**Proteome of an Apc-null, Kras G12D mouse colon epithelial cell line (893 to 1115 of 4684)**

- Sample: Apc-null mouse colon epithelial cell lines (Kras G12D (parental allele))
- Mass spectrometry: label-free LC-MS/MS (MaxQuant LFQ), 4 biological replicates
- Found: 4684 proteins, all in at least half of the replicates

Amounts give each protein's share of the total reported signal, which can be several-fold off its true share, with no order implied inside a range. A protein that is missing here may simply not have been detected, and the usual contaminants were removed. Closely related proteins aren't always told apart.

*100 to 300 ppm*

| Symbol | Protein |
| --- | --- |
| Aacs | Acetoacetyl-CoA synthetase |
| Abracl | Costars family protein ABRACL |
| Acaa1a/Acaa1b | 3-ketoacyl-CoA thiolase A, peroxisomal |
| Acadl | Long-chain specific acyl-CoA dehydrogenase, mitochondrial |
| Acox1 | Peroxisomal acyl-coenzyme A oxidase 1 |
| Acp1 | Low molecular weight phosphotyrosine protein phosphatase |
| Acsl4 | Long-chain-fatty-acid--CoA ligase 4 |
| Acsl5 | Long-chain-fatty-acid--CoA ligase 5 |
| Akr1b8 | Aldose reductase-related protein 2 |
| Ankfy1 | Rabankyrin-5 |
| Anp32a | Acidic leucine-rich nuclear phosphoprotein 32 family member A |
| Anp32e | Acidic leucine-rich nuclear phosphoprotein 32 family member E |
| Ap1b1 | AP-1 complex subunit beta-1 |
| Ap2a1 | AP-2 complex subunit alpha-1 |
| Ap2m1 | AP-2 complex subunit mu |
| Arf6 | ADP-ribosylation factor 6 |
| Arhgef2 | Rho guanine nucleotide exchange factor 2 |
| Arl3 | ADP-ribosylation factor-like protein 3 |
| Arpp19 | cAMP-regulated phosphoprotein 19 |
| Atl3 | Atlastin-3 |
| Atp13a1 | Endoplasmic reticulum transmembrane helix translocase |
| Atp2b1 | Plasma membrane calcium-transporting ATPase 1 |
| Atp5f1d | ATP synthase F(1) complex subunit delta, mitochondrial |
| Atp5me | ATP synthase F(0) complex subunit e, mitochondrial |
| Atp5mf | ATP synthase F(0) complex subunit f, mitochondrial |
| Atp5mg | ATP synthase F(0) complex subunit g, mitochondrial |
| Atp5pf | ATP synthase peripheral stalk subunit F6, mitochondrial |
| Atxn2l | Ataxin-2-like protein |
| Bcar1 | Breast cancer anti-estrogen resistance protein 1 |
| Blvra | Biliverdin reductase A |
| Bop1 | Ribosome biogenesis protein BOP1 |
| Brix1 | Ribosome biogenesis protein BRX1 homolog |
| Bzw2 | eIF5-mimic protein 1 |
| Capn1 | Calpain-1 catalytic subunit |
| Carhsp1 | Calcium-regulated heat stable protein 1 |
| Carm1 | Histone-arginine methyltransferase CARM1 |
| Cbx5 | Chromobox protein homolog 5 |
| Ccn1 | CCN family member 1 |
| Cdh2 | Cadherin-2 |
| Cep55 | Centrosomal protein of 55 kDa |
| Ciapin1 | Anamorsin |
| Clip1 | CAP-Gly domain-containing linker protein 1 |
| Cltb | Clathrin light chain B |
| Cmpk1 | UMP-CMP kinase |
| Cnbp | CCHC-type zinc finger nucleic acid binding protein |
| Col18a1 | Collagen alpha-1(XVIII) chain |
| Cope | Coatomer subunit epsilon |
| Copz1 | Coatomer subunit zeta-1 |
| Cox6b1 | Cytochrome c oxidase subunit 6B1 |
| Cox6c | Cytochrome c oxidase subunit 6C |
| Cpsf6 | Cleavage and polyadenylation specificity factor subunit 6 |
| Csnk2b | Casein kinase II subunit beta |
| Csrp1 | Cysteine and glycine-rich protein 1 |
| Cstf2 | Cleavage stimulation factor subunit 2 |
| Ctsb | Cathepsin B |
| Ctsz | Cathepsin Z |
| Cul4b | Cullin-4B |
| Cyfip1 | Cytoplasmic FMR1-interacting protein 1 |
| Dazap1 | DAZ-associated protein 1 |
| Dcps | m7GpppX diphosphatase |
| Ddx11 | ATP-dependent DNA helicase DDX11 |
| Ddx46 | Probable ATP-dependent RNA helicase DDX46 |
| Dnajc2 | DnaJ homolog subfamily C member 2 |
| Dnpep | Aspartyl aminopeptidase |
| Dpy30 | Protein dpy-30 homolog |
| Drg2 | Developmentally-regulated GTP-binding protein 2 |
| Dync1i2 | Cytoplasmic dynein 1 intermediate chain 2 |
| Dynlrb1 | Dynein light chain roadblock-type 1 |
| Ehd4 | EH domain-containing protein 4 |
| Eloc | Elongin-C |
| Elp1 | Elongator complex protein 1 |
| Eps15l1 | Epidermal growth factor receptor substrate 15-like 1 |
| Erlin2 | Erlin-2 |
| Erp29 | Endoplasmic reticulum resident protein 29 |
| Esrp1 | Epithelial splicing regulatory protein 1 |
| Faf2 | FAS-associated factor 2 |
| Fam107b | Protein FAM107B |
| Fermt1 | Fermitin family homolog 1 |
| Fip1l1 | Pre-mRNA 3'-end-processing factor FIP1 |
| Fkbp2 | Peptidyl-prolyl cis-trans isomerase FKBP2 |
| Fkbp8 | Peptidyl-prolyl cis-trans isomerase FKBP8 |
| Ftsj3 | pre-rRNA 2'-O-ribose RNA methyltransferase FTSJ3 |
| Fxr1 | RNA-binding protein FXR1 |
| Gak | Cyclin-G-associated kinase |
| Gclm | Glutamate--cysteine ligase regulatory subunit |
| Gnb2 | Guanine nucleotide-binding protein G(I)/G(S)/G(T) subunit beta-2 |
| Gtf2i | General transcription factor II-I |
| Gtpbp4 | GTP-binding protein 4 |
| Hat1 | Histone acetyltransferase type B catalytic subunit |
| Hk2 | Hexokinase-2 |
| Hmgb3 | High mobility group protein B3 |
| Hnrnph1 | Heterogeneous nuclear ribonucleoprotein H |
| Hnrnpll | Heterogeneous nuclear ribonucleoprotein L-like |
| Hp1bp3 | Heterochromatin protein 1-binding protein 3 |
| Hsd17b4 | Peroxisomal multifunctional enzyme type 2 |
| Idh3g | Isocitrate dehydrogenase [NAD] subunit gamma 1, mitochondrial |
| Igf2bp3 | Insulin-like growth factor 2 mRNA-binding protein 3 |
| Igf2r | Cation-independent mannose-6-phosphate receptor |
| Impa1 | Inositol monophosphatase 1 |
| Itgav | Integrin alpha-V |
| Junb | Transcription factor JunB |
| Kif11 | Kinesin-like protein KIF11 |
| Kif23 | Kinesin-like protein KIF23 |
| Kif4 | Chromosome-associated kinesin KIF4 |
| Kifc1 | Kinesin-like protein KIFC1 |
| Kpna4 | Importin subunit alpha-3 |
| Lamb1 | Laminin subunit beta-1 |
| Lamp2 | Lysosome-associated membrane glycoprotein 2 |
| Larp4 | La-related protein 4 |
| Lbr | Delta(14)-sterol reductase LBR |
| Ldlr | Low-density lipoprotein receptor |
| Letm1 | Mitochondrial proton/calcium exchanger protein |
| Lig1 | DNA ligase 1 |
| Lman2 | Vesicular integral-membrane protein VIP36 |
| Lpp | Lipoma-preferred partner homolog |
| Lrrc8c | Volume-regulated anion channel subunit LRRC8C |
| Lta4h | Leukotriene A-4 hydrolase |
| Map1s | Microtubule-associated protein 1S |
| Me2 | NAD-dependent malic enzyme, mitochondrial |
| Mpp1 | 55 kDa erythrocyte membrane protein |
| Msh2 | DNA mismatch repair protein Msh2 |
| Mtco2 | Cytochrome c oxidase subunit 2 |
| Mtdh | Protein LYRIC |
| Mvp | Major vault protein |
| Myo18a | Unconventional myosin-XVIIIa |
| Myo1b | Unconventional myosin-Ib |
| Nae1 | NEDD8-activating enzyme E1 regulatory subunit |
| Ndufs1 | NADH-ubiquinone oxidoreductase 75 kDa subunit, mitochondrial |
| Nfkb2 | Nuclear factor NF-kappa-B p100 subunit |
| Nln | Neurolysin, mitochondrial |
| Npc2 | NPC intracellular cholesterol transporter 2 |
| Nrdc | Nardilysin |
| Nucb1 | Nucleobindin-1 |
| Nudt21 | Cleavage and polyadenylation specificity factor subunit 5 |
| Nufip2 | FMR1-interacting protein NUFIP2 |
| Nup214 | Nuclear pore complex protein Nup214 |
| Nup85 | Nuclear pore complex protein Nup85 |
| Oat | Ornithine aminotransferase, mitochondrial |
| Ociad1 | OCIA domain-containing protein 1 |
| Oga | Protein O-GlcNAcase |
| Ogt | UDP-N-acetylglucosamine--peptide N-acetylglucosaminyltransferase 110 kDa subunit |
| Otud6b | Deubiquitinase OTUD6B |
| Pbdc1 | Protein PBDC1 |
| Pdlim7 | PDZ and LIM domain protein 7 |
| Pds5b | Sister chromatid cohesion protein PDS5 homolog B |
| Pfkl | ATP-dependent 6-phosphofructokinase, liver type |
| Pgam5 | Serine/threonine-protein phosphatase PGAM5, mitochondrial |
| Pgm1 | Phosphoglucomutase-1 |
| Pin1 | Peptidyl-prolyl cis-trans isomerase NIMA-interacting 1 |
| Plrg1 | Pleiotropic regulator 1 |
| Pnn | Pinin |
| Poldip3 | Polymerase delta-interacting protein 3 |
| Polr2b | DNA-directed RNA polymerase II subunit RPB2 |
| Ppp1cb | Serine/threonine-protein phosphatase PP1-beta catalytic subunit |
| Ppp2r1b | Serine/threonine-protein phosphatase 2A 65 kDa regulatory subunit A beta isoform |
| Prrc2a | Protein PRRC2A |
| Psip1 | PC4 and SFRS1-interacting protein |
| Psmb2 | Proteasome subunit beta type-2 |
| Psmb4 | Proteasome subunit beta type-4 |
| Psmb7 | Proteasome subunit beta type-7 |
| Psmd4 | 26S proteasome non-ATPase regulatory subunit 4 |
| Psmd9 | 26S proteasome non-ATPase regulatory subunit 9 |
| Psme3 | Proteasome activator complex subunit 3 |
| Ptpn11 | Tyrosine-protein phosphatase non-receptor type 11 |
| Ptrh2 | Peptidyl-tRNA hydrolase 2, mitochondrial |
| Rab10 | Ras-related protein Rab-10 |
| Rab1b | Ras-related protein Rab-1B |
| Racgap1 | Rac GTPase-activating protein 1 |
| Ranbp3 | Ran-binding protein 3 |
| Rbm8a | RNA-binding protein 8A |
| Rcn2 | Reticulocalbin-2 |
| Rfc4 | Replication factor C subunit 4 |
| Rpa1 | Replication protein A 70 kDa DNA-binding subunit |
| Rpl29 | Large ribosomal subunit protein eL29 |
| Rpl32 | Large ribosomal subunit protein eL32 |
| Rpl36a | Large ribosomal subunit protein eL42 |
| Rps15 | Small ribosomal subunit protein uS19 |
| Sbds | Ribosome maturation protein SBDS |
| Sdhb | Succinate dehydrogenase [ubiquinone] iron-sulfur subunit, mitochondrial |
| Sec13 | Protein SEC13 homolog |
| Sh3bgrl | Adapter Sh3bgrl |
| Sh3glb1 | Endophilin-B1 |
| Smu1 | WD40 repeat-containing protein SMU1 |
| Snrnp40 | U5 small nuclear ribonucleoprotein 40 kDa protein |
| Snrpe | Small nuclear ribonucleoprotein E |
| Snw1 | SNW domain-containing protein 1 |
| Snx3 | Sorting nexin-3 |
| Snx5 | Sorting nexin-5 |
| Son | Protein SON |
| Sptlc2 | Serine palmitoyltransferase 2 |
| Sri | Sorcin |
| Srp54 | Signal recognition particle subunit SRP54 |
| Srp68 | Signal recognition particle subunit SRP68 |
| Srprb | Signal recognition particle receptor subunit beta |
| Srrt | Serrate RNA effector molecule homolog |
| Ssr1 | Translocon-associated protein subunit alpha |
| Sub1 | Activated RNA polymerase II transcriptional coactivator p15 |
| Suclg2 | Succinate--CoA ligase [GDP-forming] subunit beta, mitochondrial |
| Supt5h | Transcription elongation factor SPT5 |
| Sytl5 | Synaptotagmin-like protein 5 |
| Tax1bp3 | Tax1-binding protein 3 |
| Tbl3 | Transducin beta-like protein 3 |
| Tcea1 | Transcription elongation factor A protein 1 |
| Tcof1 | Treacle protein |
| Tes | Testin |
| Thop1 | Thimet oligopeptidase |
| Timm50 | Mitochondrial import inner membrane translocase subunit TIM50 |
| Timm8a1 | Mitochondrial import inner membrane translocase subunit Tim8 A |
| Tnpo3 | Transportin-3 |
| Tns3 | Tensin-3 |
| Tomm70 | Mitochondrial import receptor subunit TOM70 |
| Tra2b | Transformer-2 protein homolog beta |
| Tsr1 | Pre-rRNA-processing protein TSR1 homolog |
| Txndc17 | Thioredoxin domain-containing protein 17 |
| Uba3 | NEDD8-activating enzyme E1 catalytic subunit |
| Ufm1 | Ubiquitin-fold modifier 1 |
| Vasp | Vasodilator-stimulated phosphoprotein |
| Vat1 | Synaptic vesicle membrane protein VAT-1 homolog |
| Vps26a | Vacuolar protein sorting-associated protein 26A |
| Vps29 | Vacuolar protein sorting-associated protein 29 |
| Wdr12 | Ribosome biogenesis protein WDR12 |
| Ykt6 | Synaptobrevin homolog YKT6 |
| Znrd2 | Protein ZNRD2 |